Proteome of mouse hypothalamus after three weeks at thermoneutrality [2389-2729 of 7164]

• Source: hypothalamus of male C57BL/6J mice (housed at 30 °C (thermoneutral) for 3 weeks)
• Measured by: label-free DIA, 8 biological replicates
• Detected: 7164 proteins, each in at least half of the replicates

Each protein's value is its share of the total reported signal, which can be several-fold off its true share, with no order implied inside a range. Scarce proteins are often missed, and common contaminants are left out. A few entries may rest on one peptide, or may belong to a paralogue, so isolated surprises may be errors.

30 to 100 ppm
• Aamdc Mth938 domain-containing protein
• Aarsd1 Alanyl-tRNA editing protein Aarsd1
• Abcb8 Mitochondrial potassium channel ATP-binding subunit
• Abcb9 ABC-type oligopeptide transporter ABCB9
• Abcf1 ATP-binding cassette sub-family F member 1
• Ablim3/Ablim2 Actin-binding LIM protein 3
• Abracl Costars family protein ABRACL
• Acad8 Isobutyryl-CoA dehydrogenase, mitochondrial
• Acox1 Peroxisomal acyl-coenzyme A oxidase 1
• Acss2 Acetyl-coenzyme A synthetase, cytoplasmic
• Actr10 Actin-related protein 10
• Ada Adenosine deaminase
• Adcyap1 Pituitary adenylate cyclase-activating polypeptide
• Adgrg1 Adhesion G-protein coupled receptor G1
• Adgrl3 Adhesion G protein-coupled receptor L3
• Ado 2-aminoethanethiol dioxygenase
• Afdn Afadin
• Ago2 Protein argonaute-2
• Agpat4 1-acyl-sn-glycerol-3-phosphate acyltransferase delta
• Aldh3b1 Aldehyde dehydrogenase family 3 member B1
• Amt Aminomethyltransferase, mitochondrial
• Anp32e Acidic leucine-rich nuclear phosphoprotein 32 family member E
• Ap1s2 AP-1 complex subunit sigma-2
• Ap3s1 AP-3 complex subunit sigma-1
• Apeh Acylamino-acid-releasing enzyme
• Aplp1 Amyloid beta precursor like protein 1
• Araf Serine/threonine-protein kinase A-Raf
• Arfgap2 ADP-ribosylation factor GTPase-activating protein 2
• Arfip2 Arfaptin-2
• Armc6 Armadillo repeat-containing protein 6
• Arsb Arylsulfatase B
• As3mt Arsenite methyltransferase
• Asap1 Arf-GAP with SH3 domain, ANK repeat and PH domain-containing protein 1
• Astn2 Astrotactin-2
• Atat1 Alpha-tubulin N-acetyltransferase 1
• Ate1 Arginyl-tRNA--protein transferase 1
• Atg4b Cysteine protease ATG4B
• Atp9a Probable phospholipid-transporting ATPase IIA
• Bax Apoptosis regulator BAX
• Bcl2l13 Bcl-2-like protein 13
• Bmerb1 bMERB domain-containing protein 1
• Bola1 BolA-like protein 1
• Brox BRO1 domain-containing protein BROX
• Btbd17 BTB/POZ domain-containing protein 17
• Btf3 Transcription factor BTF3
• Cacna1a Voltage-dependent P/Q-type calcium channel subunit alpha-1A
• Camsap2 Calmodulin-regulated spectrin-associated protein 2
• Carmil2 Capping protein, Arp2/3 and myosin-I linker protein 2
• Cbx5 Chromobox protein homolog 5
• Ccdc177 Coiled-coil domain-containing protein 177
• Ccdc6 Coiled-coil domain-containing protein 6
• Cck Cholecystokinin
• Cda Cytidine deaminase
• Cep170b Centrosomal protein of 170 kDa protein B
• Ces1c/Ces1d Carboxylesterase 1C
• Chga Chromogranin-A
• Chgb Secretogranin-1
• Chmp1b2 Charged multivesicular body protein 1B2
• Chmp5 Charged multivesicular body protein 5
• Cluh Clustered mitochondria protein homolog
• Clvs1 Clavesin-1
• Cmip C-Maf-inducing protein
• Cnn3 Calponin-3
• Commd10 COMM domain-containing protein 10
• Cops7b COP9 signalosome complex subunit 7b
• Cpt2 Carnitine O-palmitoyltransferase 2, mitochondrial
• Cryzl1 Quinone oxidoreductase-like protein 1
• Csnk1g1/Csnk1g2/Csnk1g3 Casein kinase I isoform gamma-1
• Ctnnd1 Catenin delta-1
• Dclk2/Dclk1 Serine/threonine-protein kinase DCLK2
• Dctn4 Dynactin subunit 4
• Dgke Diacylglycerol kinase epsilon
• Dhodh Dihydroorotate dehydrogenase (quinone), mitochondrial
• Dhrs4 Dehydrogenase/reductase SDR family member 4
• Dnajb6 DnaJ homolog subfamily B member 6
• Dock4/Dock3 Dedicator of cytokinesis protein 4
• Dtna Dystrobrevin alpha
• Dusp28 Dual specificity phosphatase 28
• Ecpas Proteasome adapter and scaffold protein ECM29
• Efr3b Protein EFR3 homolog B
• Eif3g Eukaryotic translation initiation factor 3 subunit G
• Eif3i Eukaryotic translation initiation factor 3 subunit I
• Eif3l Eukaryotic translation initiation factor 3 subunit L
• Eif4g2 Eukaryotic translation initiation factor 4 gamma 2
• Eipr1 EARP and GARP complex-interacting protein 1
• Elp1 Elongator complex protein 1
• Emc1 ER membrane protein complex subunit 1
• Emc3 ER membrane protein complex subunit 3
• Eml1 Echinoderm microtubule-associated protein-like 1
• Epm2aip1 EPM2A-interacting protein 1
• Eps8 Epidermal growth factor receptor kinase substrate 8
• Erh Enhancer of rudimentary homolog
• Ermp1 Endoplasmic reticulum metallopeptidase 1
• Etnppl Ethanolamine-phosphate phospho-lyase
• Evl Ena/VASP-like protein
• Fam120c Constitutive coactivator of PPAR-gamma-like protein 2
• Fam177a1 Protein FAM177A1
• Fdxr NADPH:adrenodoxin oxidoreductase, mitochondrial
• Fsd1 Fibronectin type III and SPRY domain-containing protein 1
• Gabarapl1 Gamma-aminobutyric acid receptor-associated protein-like 1
• Gabrb1 Gamma-aminobutyric acid receptor subunit beta-1
• Gabrb3 Gamma-aminobutyric acid receptor subunit beta-3
• Gak Cyclin-G-associated kinase
• Galk1 Galactokinase
• Gcn1 Stalled ribosome sensor GCN1
• GOLGA7B Golgin subfamily A member 7B
• Gstm7 Glutathione S-transferase Mu 7
• Gstt2/Gstt3 Glutathione S-transferase theta-2
• Gucy1b1 Guanylate cyclase soluble subunit beta-1
• Gyg1 Glycogenin-1
• Hdac1/Hdac2 Histone deacetylase 1
• Hdac2 Histone deacetylase 2
• Hebp1 Heme-binding protein 1
• Hmgcs2/Hmgcs1 Hydroxymethylglutaryl-CoA synthase, mitochondrial
• Hmgn3 High mobility group nucleosome-binding domain-containing protein 3
• Hspb1 Heat shock protein beta-1
• Idi1 Isopentenyl-diphosphate Delta-isomerase 1
• Impdh2 Inosine-5'-monophosphate dehydrogenase 2
• Inpp4b Type II inositol 3,4-bisphosphate 4-phosphatase
• Inpp5a Inositol polyphosphate-5-phosphatase A
• Iqgap1 Ras GTPase-activating-like protein IQGAP1
• Itfg1 T-cell immunomodulatory protein
• Itga6 Integrin alpha-6
• Itm2c Integral membrane protein 2C
• Kcna2 Potassium voltage-gated channel subfamily A member 2
• Kif3a Kinesin-like protein KIF3A
• Kif5a Kinesin heavy chain isoform 5A
• Kmt2a Histone-lysine N-methyltransferase 2A
• Kndc1 Kinase non-catalytic C-lobe domain-containing protein 1
• Kng1 Kininogen-1
• Lamc1 Laminin subunit gamma-1
• Lamtor3 Ragulator complex protein LAMTOR3
• Lbh Protein LBH
• Llgl1 Lethal(2) giant larvae protein homolog 1
• Lman1 Protein ERGIC-53
• Lman2l VIP36-like protein
• Lsm7 U6 snRNA-associated Sm-like protein LSm7
• Lysmd2 LysM and putative peptidoglycan-binding domain-containing protein 2
• Magi1 Membrane-associated guanylate kinase, WW and PDZ domain-containing protein 1
• Maip1 m-AAA protease-interacting protein 1, mitochondrial
• Mapk10/Mapk9 Mitogen-activated protein kinase 10
• Mark1 Serine/threonine-protein kinase MARK1
• Mark3/Mark1 MAP/microtubule affinity-regulating kinase 3
• Mboat7 Membrane-bound acylglycerophosphatidylinositol O-acyltransferase MBOAT7
• Mccc2 Methylcrotonoyl-CoA carboxylase beta chain, mitochondrial
• Mcee Methylmalonyl-CoA epimerase, mitochondrial
• Mecr Enoyl-[acyl-carrier-protein] reductase, mitochondrial
• Metap2 Methionine aminopeptidase 2
• Micos10 MICOS complex subunit Mic10
• Mmut Methylmalonyl-CoA mutase, mitochondrial
• Mpdu1 Mannose-P-dolichol utilization defect 1 protein
• Mpdz Multiple PDZ domain protein
• Mpp3 MAGUK p55 subfamily member 3
• Mras Ras-related protein M-Ras
• Mrps34 Small ribosomal subunit protein mS34
• Mrrf Ribosome-recycling factor, mitochondrial
• Mtap S-methyl-5'-thioadenosine phosphorylase
• Mtcl2/Mtcl1/Mtcl3 Microtubule cross-linking factor 2
• Mtfr1l Mitochondrial fission regulator 1-like
• Mtmr9 Myotubularin-related protein 9
• Mug1 Murinoglobulin-1
• Naa15 N-alpha-acetyltransferase 15, NatA auxiliary subunit
• Nadk2 NAD kinase 2, mitochondrial
• Nbea Neurobeachin
• Ncoa7 Nuclear receptor coactivator 7
• Ncstn Nicastrin
• Ndel1 Nuclear distribution protein nudE-like 1
• Nedd4 E3 ubiquitin-protein ligase NEDD4
• Nenf Neudesin
• Nid1 Nidogen-1
• Nln Neurolysin, mitochondrial
• Nomo1 BOS complex subunit NOMO1
• Nploc4 Nuclear protein localization protein 4 homolog
• Nudt2 Bis(5'-nucleosyl)-tetraphosphatase [asymmetrical]
• Nup93 Nuclear pore complex protein Nup93
• Olfm1 Noelin
• Oxld1 Oxidoreductase-like domain-containing protein 1
• Padi2 Protein-arginine deiminase type-2
• Pcyox1l Prenylcysteine oxidase 1-like
• Pelp1 Proline-, glutamic acid- and leucine-rich protein 1
• Pgap1 GPI inositol-deacylase
• Pgm3 Phosphoacetylglucosamine mutase
• Phactr1 Phosphatase and actin regulator 1
• Plcg1 1-phosphatidylinositol 4,5-bisphosphate phosphodiesterase gamma-1
• Plppr2 Phospholipid phosphatase-related protein type 2
• Plppr3 Phospholipid phosphatase-related protein type 3
• Pmpca Mitochondrial-processing peptidase subunit alpha
• Pnck Calcium/calmodulin-dependent protein kinase type 1B
• Pnp Purine nucleoside phosphorylase
• Podxl Podocalyxin
• Ppm1h Protein phosphatase 1H
• Ppp6r2 Serine/threonine-protein phosphatase 6 regulatory subunit 2
• Prpsap1 Phosphoribosyl pyrophosphate synthase-associated protein 1
• Prrc2a Protein PRRC2A
• Prune1 Exopolyphosphatase PRUNE1
• Psd2 PH and SEC7 domain-containing protein 2
• Psmd12 26S proteasome non-ATPase regulatory subunit 12
• Psph Phosphoserine phosphatase
• Ptdss2 Phosphatidylserine synthase 2
• Ptgr3 Prostaglandin reductase-3
• Ptp4a1 Protein tyrosine phosphatase type IVA 1
• Ptp4a2/Ptp4a1 Protein tyrosine phosphatase type IVA 2
• Ptpn23 Tyrosine-protein phosphatase non-receptor type 23
• Ptpn5 Tyrosine-protein phosphatase non-receptor type 5
• Ptprd Receptor-type tyrosine-protein phosphatase delta
• Pycr2 Pyrroline-5-carboxylate reductase 2
• Qars1 Glutamine--tRNA ligase
• Rab11fip5 Rab11 family-interacting protein 5
• Rab3gap2 Rab3 GTPase-activating protein non-catalytic subunit
• Rab4b Ras-related protein Rab-4B
• Ralgapb Ral GTPase-activating protein subunit beta
• Raly RNA-binding protein Raly
• Rap1gap2 Rap1 GTPase-activating protein 2
• Rapgef2 Rap guanine nucleotide exchange factor 2
• Rasgrf2 Ras-specific guanine nucleotide-releasing factor 2
• Rbm14 RNA-binding protein 14
• Rbm8a RNA-binding protein 8A
• Rdh14 Retinol dehydrogenase 14
• Rfk Riboflavin kinase
• Rgs6 Regulator of G-protein signaling 6
• Rras/Rras2 Ras-related protein R-Ras
• S100a1 Protein S100-A1
• S100a11 Protein S100-A11
• S1pr1 Sphingosine 1-phosphate receptor 1
• Scrg1 Scrapie-responsive protein 1
• Scrn3 Secernin-3
• Sec11c Signal peptidase complex catalytic subunit SEC11C
• Sec23a/Sec23b Protein transport protein Sec23A
• Sema4a Semaphorin-4A
• Serinc1 Serine incorporator 1
• Sf3b3 Splicing factor 3B subunit 3
• Shank1 SH3 and multiple ankyrin repeat domains protein 1
• Slc25a20 Mitochondrial carnitine/acylcarnitine carrier protein
• Slc25a23 Mitochondrial adenyl nucleotide antiporter SLC25A23
• Slc25a31 ADP/ATP translocase 4
• Slc25a51 Mitochondrial nicotinamide adenine dinucleotide transporter SLC25A51
• Slc27a2 Long-chain fatty acid transport protein 2
• Slc30a9 Proton-coupled zinc antiporter SLC30A9, mitochondrial
• Slc39a6 Zinc transporter ZIP6
• Slc6a15/Slc6a17 Sodium-dependent neutral amino acid transporter B(0)AT2
• Slc6a7 Sodium-dependent proline transporter
• Slirp SRA stem-loop-interacting RNA-binding protein, mitochondrial
• Slk STE20-like serine/threonine-protein kinase
• Smc1a Structural maintenance of chromosomes protein 1A
• Smdt1 Essential MCU regulator, mitochondrial
• Smtn Smoothelin
• Smurf1 E3 ubiquitin-protein ligase SMURF1
• Snx30 Sorting nexin-30
• Spart Spartin
• Specc1 Cytospin-B
• Ssbp1 Single-stranded DNA-binding protein, mitochondrial
• Stk24 Serine/threonine-protein kinase 24
• Strn Striatin
• Strn4 Striatin-4
• Supt16h FACT complex subunit SPT16
• Synpr Synaptoporin
• Synrg Synergin gamma
• Sypl1 Synaptophysin-like protein 1
• Syt12 Synaptotagmin-12
• Syt3/Syt10/Syt6/… Synaptotagmin-3
• Tanc2 Protein TANC2
• Tbc1d10b TBC1 domain family member 10B
• Tbcd Tubulin-specific chaperone D
• Tceal3 Transcription elongation factor A protein-like 3
• Tcf25 Ribosome quality control complex subunit TCF25
• Tdrp Testis development-related protein
• Tfrc Transferrin receptor protein 1
• Timm44 Mitochondrial import inner membrane translocase subunit TIM44
• Tma7 Translation machinery-associated protein 7
• Tmem192 Transmembrane protein 192
• Tmem214 Transmembrane protein 214
• Tmem43 Transmembrane protein 43
• Tnpo2 Transportin-2
• Tomm40l Mitochondrial import receptor subunit TOM40B
• Traf3 TNF receptor-associated factor 3
• Trappc5 Trafficking protein particle complex subunit 5
• Triqk Triple QxxK/R motif-containing protein
• Trnt1 CCA tRNA nucleotidyltransferase 1, mitochondrial
• Trp53i11 Tumor protein p53-inducible protein 11
• Tspyl4 Testis-specific Y-encoded-like protein 4
• Ttc1 Tetratricopeptide repeat protein 1
• Ttc3 E3 ubiquitin-protein ligase TTC3
• Ttc39c Tetratricopeptide repeat protein 39C
• Ttll12 Tubulin--tyrosine ligase-like protein 12
• Txndc9 Thioredoxin domain-containing protein 9
• Ube2o (E3-independent) E2 ubiquitin-conjugating enzyme UBE2O
• Ubxn6 UBX domain-containing protein 6
• Uchl5 Ubiquitin carboxyl-terminal hydrolase isozyme L5
• Uckl1 Uridine-cytidine kinase-like 1
• Usp24 Ubiquitin carboxyl-terminal hydrolase 24
• Vps11 Vacuolar protein sorting-associated protein 11 homolog
• Vps13c Intermembrane lipid transfer protein VPS13C
• Vps51 Vacuolar protein sorting-associated protein 51 homolog
• Vps52 Vacuolar protein sorting-associated protein 52 homolog
• Wdfy3 WD repeat and FYVE domain-containing protein 3
• Wdr77 Methylosome protein WDR77
• Wipi2 WD repeat domain phosphoinositide-interacting protein 2
• Xpo5 Exportin-5
• Zc2hc1a Zinc finger C2HC domain-containing protein 1A
• Znf207 BUB3-interacting and GLEBS motif-containing protein ZNF207

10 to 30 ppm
• Abraxas2 BRISC complex subunit Abraxas 2
• Acbd6 Acyl-CoA-binding domain-containing protein 6
• Arfip1 Arfaptin-1
• Bclaf1 Bcl-2-associated transcription factor 1
• Bnip2/Atcay BCL2/adenovirus E1B 19 kDa protein-interacting protein 2
• Camlg Guided entry of tail-anchored proteins factor CAMLG
• Ccdc47 PAT complex subunit CCDC47
• Dhx15 ATP-dependent RNA helicase DHX15
• Diaph1 Protein diaphanous homolog 1
• Dnajb11 DnaJ homolog subfamily B member 11
• Dr1 Protein Dr1
• Ech1 Delta(3,5)-Delta(2,4)-dienoyl-CoA isomerase, mitochondrial
• Eif3j1/Eif3j2 Eukaryotic translation initiation factor 3 subunit J-A
• Ghitm Growth hormone-inducible transmembrane protein
• Gnpat Dihydroxyacetone phosphate acyltransferase
• Gpc1 Glypican-1
• Grin2c Glutamate receptor ionotropic, NMDA 2C
• Gripap1 GRIP1-associated protein 1
• Gstm2/Gstm7/Gstm4 Glutathione S-transferase Mu 2
• Hspa13 Heat shock 70 kDa protein 13
• Htt Huntingtin
• Ist1 IST1 homolog
• Itm2b Integral membrane protein 2B
• Kcnd2 A-type voltage-gated potassium channel KCND2
• Mia2 Melanoma inhibitory activity protein 2
• Mob2 MOB kinase activator 2
• Mogs Mannosyl-oligosaccharide glucosidase
• Mpp2 MAGUK p55 subfamily member 2
• Neo1 Neogenin
• Nova1 RNA-binding protein Nova-1
• Pacs2/Pacs1 Phosphofurin acidic cluster sorting protein 2
• Plekha7 Pleckstrin homology domain-containing family A member 7
• Psme3 Proteasome activator complex subunit 3
• Rexo2 Oligoribonuclease, mitochondrial
• Rps24 Small ribosomal subunit protein eS24
• Slc20a2 Sodium-dependent phosphate transporter 2
• Sumo1 Small ubiquitin-related modifier 1
• Uap1l1 UDP-N-acetylhexosamine pyrophosphorylase-like protein 1
• Uqcr11 Cytochrome b-c1 complex subunit 10
• Vps35l VPS35 endosomal protein-sorting factor-like
• Washc4 WASH complex subunit 4